**MSMEG_5680 (Glyoxalase family protein), Mycolicibacterium smegmatis**

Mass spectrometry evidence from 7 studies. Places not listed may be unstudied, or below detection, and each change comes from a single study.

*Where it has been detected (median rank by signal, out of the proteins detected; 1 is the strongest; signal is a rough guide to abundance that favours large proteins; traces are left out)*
cultured cells — no. 280 of 2800 (7 studies, 130 to 1000)

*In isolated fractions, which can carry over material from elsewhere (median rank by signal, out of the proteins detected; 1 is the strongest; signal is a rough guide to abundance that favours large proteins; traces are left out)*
cultured cells, ribosomes — no. 520 of 3100 (1 study)

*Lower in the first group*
riboflavin supplementation vs none [Mycolicibacterium smegmatis wild-type cells grown to mid-log phase in 7H9 medium]: 1.6-fold (n=3)